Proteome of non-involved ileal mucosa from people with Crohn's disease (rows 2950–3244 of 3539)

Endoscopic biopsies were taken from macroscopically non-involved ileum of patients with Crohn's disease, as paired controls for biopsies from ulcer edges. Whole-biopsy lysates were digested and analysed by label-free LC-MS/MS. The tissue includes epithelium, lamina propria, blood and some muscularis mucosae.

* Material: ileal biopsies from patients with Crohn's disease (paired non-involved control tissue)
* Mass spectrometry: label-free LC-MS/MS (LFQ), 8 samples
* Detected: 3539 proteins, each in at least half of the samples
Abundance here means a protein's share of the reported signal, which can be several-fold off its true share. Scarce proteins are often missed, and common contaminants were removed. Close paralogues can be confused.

* DIAPH2 (Protein diaphanous homolog 2) [O60879]	9.3 ppm, detected in 7 of 8
* YARS2 (Tyrosine--tRNA ligase, mitochondrial) [Q9Y2Z4]	9.2 ppm, detected in 5 of 8
* ARRB2 (Beta-arrestin-2) [P32121]	9.2 ppm, detected in 4 of 8
* ITIH5 (Inter-alpha-trypsin inhibitor heavy chain H5) [Q86UX2]	9.2 ppm, detected in 7 of 8
* STK38 (Serine/threonine-protein kinase 38) [Q15208]	9.2 ppm, detected in 7 of 8
* UBE3A (Ubiquitin-protein ligase E3A) [Q05086]	9.2 ppm
* DHRS3 (Short-chain dehydrogenase/reductase 3) [O75911]	9.2 ppm, detected in 7 of 8
* CTSL (Procathepsin L) [P07711]	9.2 ppm, detected in 4 of 8
* MRI1 (Methylthioribose-1-phosphate isomerase) [Q9BV20]	9.2 ppm, detected in 5 of 8
* DIP2B (Disco-interacting protein 2 homolog B) [Q9P265]	9.1 ppm
* TBCD (Tubulin-specific chaperone D) [Q9BTW9]	9.1 ppm, detected in 6 of 8
* COX20 (Cytochrome c oxidase assembly protein COX20, mitochondrial) [Q5RI15]	9.1 ppm, detected in 6 of 8
* ALG1 (Chitobiosyldiphosphodolichol beta-mannosyltransferase) [Q9BT22]	9.1 ppm, detected in 7 of 8
* BTNL8 (Butyrophilin-like protein 8) [Q6UX41]	9.1 ppm
* DHRS7B (Dehydrogenase/reductase SDR family member 7B) [Q6IAN0]	9.1 ppm, detected in 7 of 8
* SLC13A2 (Solute carrier family 13 member 2) [Q13183]	9.1 ppm, detected in 6 of 8
* FN3K (Fructosamine-3-kinase) [Q9H479]	9 ppm, detected in 5 of 8
* SF3B5 (Splicing factor 3B subunit 5) [Q9BWJ5]	9 ppm, detected in 6 of 8
* BIN2 (Bridging integrator 2) [Q9UBW5]	9 ppm
* ITGB5 (Integrin beta-5) [P18084]	9 ppm, detected in 6 of 8
* HDHD2 (Haloacid dehalogenase-like hydrolase domain-containing protein 2) [Q9H0R4]	9 ppm, detected in 7 of 8
* MSH3 (DNA mismatch repair protein Msh3) [P20585]	9 ppm, detected in 7 of 8
* KIAA1217 (Sickle tail protein homolog) [Q5T5P2]	9 ppm
* RBCK1 (RanBP-type and C3HC4-type zinc finger-containing protein 1) [Q9BYM8]	9 ppm, detected in 7 of 8
* TBK1 (Serine/threonine-protein kinase TBK1) [Q9UHD2]	8.9 ppm
* CTNNBL1 (Beta-catenin-like protein 1) [Q8WYA6]	8.9 ppm
* CTRC (Chymotrypsin-C) [Q99895]	8.9 ppm, detected in 5 of 8
* PPP6R1 (Serine/threonine-protein phosphatase 6 regulatory subunit 1) [Q9UPN7]	8.9 ppm, detected in 7 of 8
* CELA3B (Chymotrypsin-like elastase family member 3B) [P08861]	8.9 ppm, detected in 5 of 8
* PLD1 (Phospholipase D1) [Q13393]	8.9 ppm
* NUP160 (Nuclear pore complex protein Nup160) [Q12769]	8.9 ppm
* BPI (Bactericidal permeability-increasing protein) [P17213]	8.9 ppm, detected in 6 of 8
* HARS2 (Histidine--tRNA ligase, mitochondrial) [P49590]	8.9 ppm
* VPS25 (Vacuolar protein-sorting-associated protein 25) [Q9BRG1]	8.9 ppm, detected in 5 of 8
* STBD1 (Starch-binding domain-containing protein 1) [O95210]	8.8 ppm, detected in 6 of 8
* TRIM2 (Tripartite motif-containing protein 2) [Q9C040]	8.8 ppm
* PTK2 (Focal adhesion kinase 1) [Q05397]	8.8 ppm, detected in 7 of 8
* COBL (Protein cordon-bleu) [O75128]	8.8 ppm, detected in 7 of 8
* HDDC2 (5'-deoxynucleotidase HDDC2) [Q7Z4H3]	8.8 ppm, detected in 7 of 8
* STX3 (Syntaxin-3) [Q13277]	8.8 ppm
* CCDC12 (Coiled-coil domain-containing protein 12) [Q8WUD4]	8.8 ppm
* NDUFAF4 (NADH dehydrogenase [ubiquinone] 1 alpha subcomplex assembly factor 4) [Q9P032]	8.8 ppm
* SNX18 (Sorting nexin-18) [Q96RF0]	8.7 ppm, detected in 6 of 8
* FAM114A2 (Protein FAM114A2) [Q9NRY5]	8.7 ppm
* MAP1S (Microtubule-associated protein 1S) [Q66K74]	8.7 ppm, detected in 5 of 8
* RABL6 (Rab-like protein 6) [Q3YEC7]	8.7 ppm
* ARFGEF2 (Brefeldin A-inhibited guanine nucleotide-exchange protein 2) [Q9Y6D5]	8.7 ppm, detected in 4 of 8
* NELFA (Negative elongation factor A) [Q9H3P2]	8.7 ppm
* ADI1 (Acireductone dioxygenase) [Q9BV57]	8.6 ppm, detected in 6 of 8
* ACOT13 (Acyl-coenzyme A thioesterase 13) [Q9NPJ3]	8.6 ppm, detected in 4 of 8
* UBL4A (Ubiquitin-like protein 4A) [P11441]	8.6 ppm
* LANCL2 (LanC-like protein 2) [Q9NS86]	8.6 ppm
* PARP12 (Protein mono-ADP-ribosyltransferase PARP12) [Q9H0J9]	8.6 ppm, detected in 7 of 8
* MLPH (Melanophilin) [Q9BV36]	8.6 ppm
* OXA1L (Mitochondrial inner membrane protein OXA1L) [Q15070]	8.6 ppm, detected in 4 of 8
* AP3S1 (AP-3 complex subunit sigma-1) [Q92572]	8.6 ppm, detected in 5 of 8
* DDX60 (Probable ATP-dependent RNA helicase DDX60) [Q8IY21]	8.5 ppm
* SBNO1/SBNO2 (Protein strawberry notch homolog 1) [A3KN83]	8.5 ppm, detected in 4 of 8
* CD48 (CD48 antigen) [P09326]	8.5 ppm
* SZRD1 (SUZ RNA-binding domain-containing) [Q7Z422]	8.5 ppm, detected in 7 of 8
* SCYL1 (N-terminal kinase-like protein) [Q96KG9]	8.5 ppm
* DPM3 (Dolichol-phosphate mannosyltransferase subunit 3) [Q9P2X0]	8.4 ppm, detected in 4 of 8
* CACNA2D1 (Voltage-dependent calcium channel subunit alpha-2/delta-1) [P54289]	8.4 ppm
* OCRL (Inositol polyphosphate 5-phosphatase OCRL) [Q01968]	8.4 ppm
* TMEM179B (Transmembrane protein 179B) [Q7Z7N9]	8.4 ppm, detected in 5 of 8
* DAG1 (Dystroglycan 1) [Q14118]	8.4 ppm
* PNPT1 (Polyribonucleotide nucleotidyltransferase 1, mitochondrial) [Q8TCS8]	8.4 ppm
* GABPA (GA-binding protein alpha chain) [Q06546]	8.4 ppm
* TRIM47 (E3 ubiquitin-protein ligase TRIM47) [Q96LD4]	8.4 ppm
* ELMO3 (Engulfment and cell motility protein 3) [Q96BJ8]	8.3 ppm, detected in 5 of 8
* ENY2 (Transcription and mRNA export factor ENY2) [Q9NPA8]	8.3 ppm, detected in 5 of 8
* MAVS (Mitochondrial antiviral-signaling protein) [Q7Z434]	8.3 ppm, detected in 6 of 8
* RABL3 (Rab-like protein 3) [Q5HYI8]	8.3 ppm, detected in 7 of 8
* SMC2 (Structural maintenance of chromosomes protein 2) [O95347]	8.3 ppm
* CLCC1 (Chloride channel CLIC-like protein 1) [Q96S66]	8.3 ppm
* RMDN2 (Regulator of microtubule dynamics protein 2) [Q96LZ7]	8.2 ppm
* S100B (Protein S100-B) [P04271]	8.2 ppm, detected in 5 of 8
* STAB1 (Stabilin-1) [Q9NY15]	8.2 ppm, detected in 5 of 8
* PHYKPL (5-phosphohydroxy-L-lysine phospho-lyase) [Q8IUZ5]	8.2 ppm
* SCYL2 (SCY1-like protein 2) [Q6P3W7]	8.1 ppm
* GNE (Bifunctional UDP-N-acetylglucosamine 2-epimerase/N-acetylmannosamine kinase) [Q9Y223]	8.1 ppm
* TUBGCP3 (Gamma-tubulin complex component 3) [Q96CW5]	8.1 ppm
* KRTCAP3 (Keratinocyte-associated protein 3) [Q53RY4]	8.1 ppm, detected in 7 of 8
* GBA1 (Lysosomal acid glucosylceramidase) [P04062]	8.1 ppm, detected in 4 of 8
* MRPL19 (Large ribosomal subunit protein bL19m) [P49406]	8.1 ppm, detected in 7 of 8
* ELOVL1 (Very long chain fatty acid elongase 1) [Q9BW60]	8 ppm, detected in 7 of 8
* CLPX (ATP-dependent clpX-like chaperone, mitochondrial) [O76031]	8 ppm, detected in 7 of 8
* UBLCP1 (Ubiquitin-like domain-containing CTD phosphatase 1) [Q8WVY7]	8 ppm, detected in 6 of 8
* TPRN (Taperin) [Q4KMQ1]	8 ppm
* LARP7 (La-related protein 7) [Q4G0J3]	8 ppm, detected in 6 of 8
* CYP51A1 (Lanosterol 14-alpha demethylase) [Q16850]	8 ppm, detected in 6 of 8
* COQ7 (NADPH-dependent 3-demethoxyubiquinone 3-hydroxylase, mitochondrial) [Q99807]	8 ppm, detected in 4 of 8
* VAMP7 (Vesicle-associated membrane protein 7) [P51809]	8 ppm, detected in 5 of 8
* SLC27A1 (Long-chain fatty acid transport protein 1) [Q6PCB7]	8 ppm, detected in 6 of 8
* RPL35 (Large ribosomal subunit protein uL29) [P42766]	8 ppm, detected in 5 of 8
* EHBP1L1 (EH domain-binding protein 1-like protein 1) [Q8N3D4]	7.9 ppm
* IGHV5-51 (Immunoglobulin heavy variable 5-51) [A0A0C4DH38]	7.9 ppm, detected in 5 of 8
* KIAA1671 (Uncharacterized protein KIAA1671) [Q9BY89]	7.9 ppm, detected in 6 of 8
* MRRF (Ribosome-recycling factor, mitochondrial) [Q96E11]	7.9 ppm
* MRPS15 (Small ribosomal subunit protein uS15m) [P82914]	7.9 ppm, detected in 6 of 8
* SCAF4 (SR-related and CTD-associated factor 4) [O95104]	7.9 ppm
* CRNKL1 (Crooked neck-like protein 1) [Q9BZJ0]	7.8 ppm
* MINK1 (Misshapen-like kinase 1) [Q8N4C8]	7.8 ppm
* IMPDH1 (Inosine-5'-monophosphate dehydrogenase 1) [P20839]	7.8 ppm, detected in 5 of 8
* SIRPA/SIRPB1 (Tyrosine-protein phosphatase non-receptor type substrate 1) [P78324]	7.8 ppm
* WDR13 (WD repeat-containing protein 13) [Q9H1Z4]	7.8 ppm, detected in 6 of 8
* FCHO2 (F-BAR domain only protein 2) [Q0JRZ9]	7.8 ppm, detected in 5 of 8
* GIMAP8 (GTPase IMAP family member 8) [Q8ND71]	7.7 ppm
* BCL2L13 (Bcl-2-like protein 13) [Q9BXK5]	7.7 ppm
* USP24 (Ubiquitin carboxyl-terminal hydrolase 24) [Q9UPU5]	7.7 ppm, detected in 6 of 8
* SAMD9 (Sterile alpha motif domain-containing protein 9) [Q5K651]	7.7 ppm, detected in 5 of 8
* RGN (Regucalcin) [Q15493]	7.7 ppm, detected in 4 of 8
* ZC3H18 (Zinc finger CCCH domain-containing protein 18) [Q86VM9]	7.7 ppm
* LTBP1 (Latent-transforming growth factor beta-binding protein 1) [Q14766]	7.7 ppm
* HOOK2 (Protein Hook homolog 2) [Q96ED9]	7.7 ppm
* ACSL4 (Long-chain-fatty-acid--CoA ligase 4) [O60488]	7.7 ppm, detected in 6 of 8
* CLNS1A (Methylosome subunit pICln) [P54105]	7.6 ppm, detected in 7 of 8
* FARP1 (FERM, ARHGEF and pleckstrin domain-containing protein 1) [Q9Y4F1]	7.6 ppm
* OCLN (Occludin) [Q16625]	7.6 ppm
* POLR2G (DNA-directed RNA polymerase II subunit RPB7) [P62487]	7.6 ppm, detected in 7 of 8
* GINS1 (DNA replication complex GINS protein PSF1) [Q14691]	7.6 ppm, detected in 5 of 8
* ATXN10 (Ataxin-10) [Q9UBB4]	7.6 ppm
* SPTLC2 (Serine palmitoyltransferase 2) [O15270]	7.6 ppm, detected in 7 of 8
* MACROD1 (ADP-ribose glycohydrolase MACROD1) [Q9BQ69]	7.6 ppm, detected in 5 of 8
* NNMT (Nicotinamide N-methyltransferase) [P40261]	7.6 ppm
* PPME1 (Protein phosphatase methylesterase 1) [Q9Y570]	7.5 ppm
* INPP5D (Phosphatidylinositol 3,4,5-trisphosphate 5-phosphatase 1) [Q92835]	7.5 ppm, detected in 7 of 8
* CMC2 (COX assembly mitochondrial protein 2 homolog) [Q9NRP2]	7.5 ppm, detected in 4 of 8
* SPAG7 (Sperm-associated antigen 7) [O75391]	7.5 ppm
* HNF4A (Hepatocyte nuclear factor 4-alpha) [P41235]	7.5 ppm, detected in 5 of 8
* LSS (Lanosterol synthase) [P48449]	7.5 ppm, detected in 5 of 8
* PRPF38A (Pre-mRNA-splicing factor 38A) [Q8NAV1]	7.5 ppm
* MRPL53 (Large ribosomal subunit protein mL53) [Q96EL3]	7.5 ppm, detected in 7 of 8
* NOL4L/NOL4 (Nucleolar protein 4-like) [Q96MY1]	7.5 ppm
* WDFY1 (WD repeat and FYVE domain-containing protein 1) [Q8IWB7]	7.5 ppm, detected in 6 of 8
* SELENOO (Protein adenylyltransferase SelO, mitochondrial) [Q9BVL4]	7.5 ppm
* CPSF1 (Cleavage and polyadenylation specificity factor subunit 1) [Q10570]	7.5 ppm, detected in 6 of 8
* STRN3 (Striatin-3) [Q13033]	7.4 ppm, detected in 7 of 8
* NBN (Nibrin) [O60934]	7.4 ppm
* DCTD (Deoxycytidylate deaminase) [P32321]	7.4 ppm, detected in 7 of 8
* GMPPA (Mannose-1-phosphate guanylyltransferase regulatory subunit alpha) [Q96IJ6]	7.4 ppm, detected in 4 of 8
* UBR1 (E3 ubiquitin-protein ligase UBR1) [Q8IWV7]	7.4 ppm
* SVIL (Supervillin) [O95425]	7.4 ppm, detected in 7 of 8
* VPS52 (Vacuolar protein sorting-associated protein 52 homolog) [Q8N1B4]	7.4 ppm, detected in 5 of 8
* SMARCD2 (SWI/SNF-related matrix-associated actin-dependent regulator of chromatin subfamily D member 2) [Q92925]	7.4 ppm, detected in 7 of 8
* IK (Protein Red) [Q13123]	7.3 ppm
* MBD2 (Methyl-CpG-binding domain protein 2) [Q9UBB5]	7.3 ppm, detected in 5 of 8
* PAFAH1B2 (Platelet-activating factor acetylhydrolase IB subunit alpha2) [P68402]	7.3 ppm, detected in 4 of 8
* ELP1 (Elongator complex protein 1) [O95163]	7.3 ppm
* GNAQ (Guanine nucleotide-binding protein G(q) subunit alpha) [P50148]	7.3 ppm, detected in 4 of 8
* TCEA3 (Transcription elongation factor A protein 3) [O75764]	7.3 ppm
* HDGFL3 (Hepatoma-derived growth factor-related protein 3) [Q9Y3E1]	7.3 ppm, detected in 6 of 8
* EPHB2 (Ephrin type-B receptor 2) [P29323]	7.3 ppm
* CETN2 (Centrin-2) [P41208]	7.3 ppm, detected in 7 of 8
* SLC25A15 (Mitochondrial ornithine transporter 1) [Q9Y619]	7.3 ppm, detected in 4 of 8
* CROT (Peroxisomal carnitine O-octanoyltransferase) [Q9UKG9]	7.3 ppm, detected in 7 of 8
* CBL (E3 ubiquitin-protein ligase CBL) [P22681]	7.3 ppm, detected in 7 of 8
* UBE2O ((E3-independent) E2 ubiquitin-conjugating enzyme) [Q9C0C9]	7.2 ppm
* CASP10 (Caspase-10) [Q92851]	7.2 ppm, detected in 6 of 8
* ATAD1 (Outer mitochondrial transmembrane helix translocase) [Q8NBU5]	7.2 ppm, detected in 5 of 8
* RIPK3 (Receptor-interacting serine/threonine-protein kinase 3) [Q9Y572]	7.2 ppm, detected in 5 of 8
* NAT10 (RNA cytidine acetyltransferase) [Q9H0A0]	7.2 ppm
* BTD (Biotinidase) [P43251]	7.2 ppm, detected in 4 of 8
* CSTF3 (Cleavage stimulation factor subunit 3) [Q12996]	7.2 ppm, detected in 6 of 8
* PRKAB1 (5'-AMP-activated protein kinase subunit beta-1) [Q9Y478]	7.2 ppm
* MRPL45 (Large ribosomal subunit protein mL45) [Q9BRJ2]	7.2 ppm, detected in 4 of 8
* RRP12 (RRP12-like protein) [Q5JTH9]	7.1 ppm, detected in 7 of 8
* MAPKAPK2 (MAP kinase-activated protein kinase 2) [P49137]	7.1 ppm, detected in 6 of 8
* EXOC2 (Exocyst complex component 2) [Q96KP1]	7.1 ppm
* SLC51A (Organic solute transporter subunit alpha) [Q86UW1]	7.1 ppm, detected in 4 of 8
* ARHGAP27 (Rho GTPase-activating protein 27) [Q6ZUM4]	7.1 ppm, detected in 6 of 8
* NFU1 (NFU1 iron-sulfur cluster scaffold homolog, mitochondrial) [Q9UMS0]	7.1 ppm, detected in 4 of 8
* OGT (UDP-N-acetylglucosamine--peptide N-acetylglucosaminyltransferase 110 kDa subunit) [O15294]	7 ppm, detected in 7 of 8
* TUT7 (Terminal uridylyltransferase 7) [Q5VYS8]	7 ppm
* ARHGEF2 (Rho guanine nucleotide exchange factor 2) [Q92974]	7 ppm
* KALRN (Kalirin) [O60229]	7 ppm
* MGMT (Methylated-DNA--protein-cysteine methyltransferase) [P16455]	7 ppm, detected in 5 of 8
* NUP35 (Nucleoporin NUP35) [Q8NFH5]	6.9 ppm, detected in 7 of 8
* TEX264 (Testis-expressed protein 264) [Q9Y6I9]	6.9 ppm, detected in 7 of 8
* EXOC8 (Exocyst complex component 8) [Q8IYI6]	6.9 ppm, detected in 6 of 8
* MKI67 (Proliferation marker protein Ki-67) [P46013]	6.9 ppm
* CDKN2AIP (CDKN2A-interacting protein) [Q9NXV6]	6.9 ppm, detected in 6 of 8
* PPP1R18 (Phostensin) [Q6NYC8]	6.9 ppm
* FAH (Fumarylacetoacetase) [P16930]	6.9 ppm, detected in 6 of 8
* PPP6R3 (Serine/threonine-protein phosphatase 6 regulatory subunit 3) [Q5H9R7]	6.8 ppm
* UBXN6 (UBX domain-containing protein 6) [Q9BZV1]	6.8 ppm, detected in 6 of 8
* PSEN1 (Presenilin-1) [P49768]	6.8 ppm
* TGOLN2 (Trans-Golgi network integral membrane protein 2) [O43493]	6.8 ppm, detected in 5 of 8
* SERPINB8 (Serpin B8) [P50452]	6.8 ppm, detected in 5 of 8
* TMEM41A (Transmembrane protein 41A) [Q96HV5]	6.8 ppm, detected in 5 of 8
* EBNA1BP2 (Probable rRNA-processing protein EBP2) [Q99848]	6.7 ppm, detected in 5 of 8
* GBA2 (Non-lysosomal glucosylceramidase) [Q9HCG7]	6.7 ppm, detected in 5 of 8
* VPS18 (Vacuolar protein sorting-associated protein 18 homolog) [Q9P253]	6.7 ppm
* HERC4 (Probable E3 ubiquitin-protein ligase HERC4) [Q5GLZ8]	6.7 ppm, detected in 7 of 8
* RABEP1 (Rab GTPase-binding effector protein 1) [Q15276]	6.7 ppm
* TBC1D5 (TBC1 domain family member 5) [Q92609]	6.7 ppm, detected in 6 of 8
* L2HGDH (L-2-hydroxyglutarate dehydrogenase, mitochondrial) [Q9H9P8]	6.7 ppm, detected in 5 of 8
* OAS1 (2'-5'-oligoadenylate synthase 1) [P00973]	6.6 ppm, detected in 5 of 8
* SELENOH (Selenoprotein H) [Q8IZQ5]	6.6 ppm, detected in 4 of 8
* CHMP2B (Charged multivesicular body protein 2b) [Q9UQN3]	6.6 ppm, detected in 6 of 8
* ENOSF1 (Mitochondrial enolase superfamily member 1) [Q7L5Y1]	6.6 ppm, detected in 6 of 8
* IFIT5 (Interferon-induced protein with tetratricopeptide repeats 5) [Q13325]	6.6 ppm
* OGA (Protein O-GlcNAcase) [O60502]	6.6 ppm
* C1GALT1 (Glycoprotein-N-acetylgalactosamine 3-beta-galactosyltransferase 1) [Q9NS00]	6.6 ppm, detected in 7 of 8
* GSKIP (GSK3B-interacting protein) [Q9P0R6]	6.6 ppm, detected in 4 of 8
* SLC16A1 (Monocarboxylate transporter 1) [P53985]	6.6 ppm, detected in 7 of 8
* WDR5 (WD repeat-containing protein 5) [P61964]	6.6 ppm, detected in 5 of 8
* MTHFS (5-formyltetrahydrofolate cyclo-ligase) [P49914]	6.6 ppm, detected in 5 of 8
* POLR2D (DNA-directed RNA polymerase II subunit RPB4) [O15514]	6.5 ppm
* EXOSC7 (Exosome complex component RRP42) [Q15024]	6.5 ppm
* SNCA (Alpha-synuclein) [P37840]	6.5 ppm, detected in 4 of 8
* MTOR (Serine/threonine-protein kinase mTOR) [P42345]	6.5 ppm, detected in 4 of 8
* STRN (Striatin) [O43815]	6.5 ppm
* ARFIP2 (Arfaptin-2) [P53365]	6.5 ppm, detected in 5 of 8
* C7 (Complement component C7) [P10643]	6.5 ppm
* NT5C2 (Cytosolic purine 5'-nucleotidase) [P49902]	6.4 ppm, detected in 6 of 8
* DOLPP1 (Dolichyldiphosphatase 1) [Q86YN1]	6.4 ppm, detected in 7 of 8
* MIPEP (Mitochondrial intermediate peptidase) [Q99797]	6.4 ppm, detected in 5 of 8
* HVCN1 (Voltage-gated hydrogen channel 1) [Q96D96]	6.4 ppm, detected in 4 of 8
* APOL1 (Apolipoprotein L1) [O14791]	6.4 ppm, detected in 6 of 8
* STXBP1 (Syntaxin-binding protein 1) [P61764]	6.4 ppm, detected in 7 of 8
* ERGIC2 (Endoplasmic reticulum-Golgi intermediate compartment protein 2) [Q96RQ1]	6.4 ppm, detected in 5 of 8
* SHC1 (SHC-transforming protein 1) [P29353]	6.3 ppm, detected in 7 of 8
* ABCF3 (ATP-binding cassette sub-family F member 3) [Q9NUQ8]	6.3 ppm, detected in 7 of 8
* GOPC (Golgi-associated PDZ and coiled-coil motif-containing protein) [Q9HD26]	6.3 ppm
* ABI3BP (Target of Nesh-SH3) [Q7Z7G0]	6.3 ppm
* SEC24B (Protein transport protein Sec24B) [O95487]	6.3 ppm, detected in 4 of 8
* POLDIP3 (Polymerase delta-interacting protein 3) [Q9BY77]	6.2 ppm, detected in 7 of 8
* ATPAF2 (ATP synthase mitochondrial F1 complex assembly factor 2) [Q8N5M1]	6.2 ppm
* NSDHL (Sterol-4-alpha-carboxylate 3-dehydrogenase, decarboxylating) [Q15738]	6.2 ppm, detected in 6 of 8
* DNAJC10 (DnaJ homolog subfamily C member 10) [Q8IXB1]	6.1 ppm
* EIF2B2 (Translation initiation factor eIF2B subunit beta) [P49770]	6.1 ppm, detected in 4 of 8
* PXN (Paxillin) [P49023]	6.1 ppm, detected in 6 of 8
* VIPAS39 (Spermatogenesis-defective protein 39 homolog) [Q9H9C1]	6.1 ppm, detected in 7 of 8
* GALNT5 (Polypeptide N-acetylgalactosaminyltransferase 5) [Q7Z7M9]	6.1 ppm
* MRPL16 (Large ribosomal subunit protein uL16m) [Q9NX20]	6.1 ppm, detected in 5 of 8
* PLEKHA5 (Pleckstrin homology domain-containing family A member 5) [Q9HAU0]	6.1 ppm, detected in 6 of 8
* DENND10/DENND10P1 (DENN domain-containing protein 10) [Q8TCE6]	6.1 ppm, detected in 6 of 8
* ZFP91 (E3 ubiquitin-protein ligase ZFP91) [Q96JP5]	6.1 ppm, detected in 4 of 8
* CDC73 (Parafibromin) [Q6P1J9]	6 ppm, detected in 5 of 8
* MRPS18A (Large ribosomal subunit protein mL66) [Q9NVS2]	6 ppm, detected in 7 of 8
* GGT1/GGT3P/GGT2P (Glutathione hydrolase 1 proenzyme) [P19440]	6 ppm, detected in 4 of 8
* F3 (Tissue factor) [P13726]	6 ppm
* MMAB (Corrinoid adenosyltransferase MMAB) [Q96EY8]	6 ppm, detected in 5 of 8
* TMOD2 (Tropomodulin-2) [Q9NZR1]	6 ppm
* DPF2 (Zinc finger protein ubi-d4) [Q92785]	6 ppm
* SYNRG (Synergin gamma) [Q9UMZ2]	5.9 ppm, detected in 6 of 8
* IPO4 (Importin-4) [Q8TEX9]	5.9 ppm, detected in 7 of 8
* PLEKHA7 (Pleckstrin homology domain-containing family A member 7) [Q6IQ23]	5.9 ppm
* SNX7 (Sorting nexin-7) [Q9UNH6]	5.9 ppm
* TUBAL3 (Tubulin alpha chain-like 3) [A6NHL2]	5.8 ppm, detected in 5 of 8
* TMPRSS4 (Transmembrane protease serine 4) [Q9NRS4]	5.8 ppm, detected in 4 of 8
* RETREG2 (Reticulophagy regulator 2) [Q8NC44]	5.8 ppm, detected in 5 of 8
* RAI14 (Ankycorbin) [Q9P0K7]	5.8 ppm, detected in 6 of 8
* STAM (Signal transducing adapter molecule 1) [Q92783]	5.8 ppm
* EIF2AK4 (eIF-2-alpha kinase GCN2) [Q9P2K8]	5.8 ppm, detected in 4 of 8
* PDCD5 (Programmed cell death protein 5) [O14737]	5.8 ppm, detected in 6 of 8
* SURF1 (Surfeit locus protein 1) [Q15526]	5.8 ppm, detected in 4 of 8
* AGPAT2 (1-acyl-sn-glycerol-3-phosphate acyltransferase beta) [O15120]	5.8 ppm, detected in 4 of 8
* IDI1 (Isopentenyl-diphosphate Delta-isomerase 1) [Q13907]	5.8 ppm, detected in 4 of 8
* CCDC51 (Mitochondrial potassium channel) [Q96ER9]	5.7 ppm, detected in 5 of 8
* GOLPH3L (Golgi phosphoprotein 3-like) [Q9H4A5]	5.7 ppm, detected in 4 of 8
* RGS10 (Regulator of G-protein signaling 10) [O43665]	5.7 ppm, detected in 4 of 8
* CHL1 (Neural cell adhesion molecule L1-like protein) [O00533]	5.7 ppm
* CTDP1 (RNA polymerase II subunit A C-terminal domain phosphatase) [Q9Y5B0]	5.7 ppm
* SOD3 (Extracellular superoxide dismutase [Cu-Zn]) [P08294]	5.7 ppm, detected in 4 of 8
* NAT2 (Arylamine N-acetyltransferase 2) [P11245]	5.6 ppm, detected in 4 of 8
* RRS1 (Ribosome biogenesis regulatory protein homolog) [Q15050]	5.6 ppm, detected in 5 of 8
* PTBP3 (Polypyrimidine tract-binding protein 3) [O95758]	5.6 ppm, detected in 5 of 8
* STX18 (Syntaxin-18) [Q9P2W9]	5.6 ppm
* TP53BP1 (TP53-binding protein 1) [Q12888]	5.6 ppm
* KDM3B/KDM3A (Lysine-specific demethylase 3B) [Q7LBC6]	5.6 ppm, detected in 6 of 8
* OAS2 (2'-5'-oligoadenylate synthase 2) [P29728]	5.6 ppm, detected in 6 of 8
* PPP1R12C (Protein phosphatase 1 regulatory subunit 12C) [Q9BZL4]	5.6 ppm, detected in 6 of 8
* PNLIP (Pancreatic triacylglycerol lipase) [P16233]	5.6 ppm, detected in 4 of 8
* NUDT16 (U8 snoRNA-decapping enzyme) [Q96DE0]	5.6 ppm, detected in 6 of 8
* UBE4B (Ubiquitin conjugation factor E4 B) [O95155]	5.5 ppm, detected in 7 of 8
* USP15 (Ubiquitin carboxyl-terminal hydrolase 15) [Q9Y4E8]	5.5 ppm, detected in 5 of 8
* TRMT112 (Multifunctional methyltransferase subunit TRM112-like protein) [Q9UI30]	5.5 ppm, detected in 4 of 8
* IGFBP7 (Insulin-like growth factor-binding protein 7) [Q16270]	5.5 ppm, detected in 6 of 8
* RASIP1 (Ras-interacting protein 1) [Q5U651]	5.5 ppm
* MRTO4 (mRNA turnover protein 4 homolog) [Q9UKD2]	5.4 ppm, detected in 7 of 8
* ECHDC2 (Enoyl-CoA hydratase domain-containing protein 2, mitochondrial) [Q86YB7]	5.4 ppm, detected in 4 of 8
* YAP1 (Transcriptional coactivator YAP1) [P46937]	5.4 ppm, detected in 5 of 8
* PIGK (GPI-anchor transamidase) [Q92643]	5.4 ppm, detected in 7 of 8
* RPAP3 (RNA polymerase II-associated protein 3) [Q9H6T3]	5.4 ppm, detected in 6 of 8
* GMIP (GEM-interacting protein) [Q9P107]	5.4 ppm, detected in 6 of 8
* RABEP2 (Rab GTPase-binding effector protein 2) [Q9H5N1]	5.4 ppm, detected in 7 of 8
* PPFIA1 (Liprin-alpha-1) [Q13136]	5.4 ppm
* RAP1GAP (Rap1 GTPase-activating protein 1) [P47736]	5.4 ppm, detected in 7 of 8
* YES1 (Tyrosine-protein kinase Yes) [P07947]	5.4 ppm, detected in 7 of 8
* FUCA2 (Plasma alpha-L-fucosidase) [Q9BTY2]	5.4 ppm, detected in 5 of 8
* UBE2Z (Ubiquitin-conjugating enzyme E2 Z) [Q9H832]	5.3 ppm, detected in 4 of 8
* GGA3 (ADP-ribosylation factor-binding protein GGA3) [Q9NZ52]	5.3 ppm, detected in 6 of 8
* ARHGAP35 (Rho GTPase-activating protein 35) [Q9NRY4]	5.3 ppm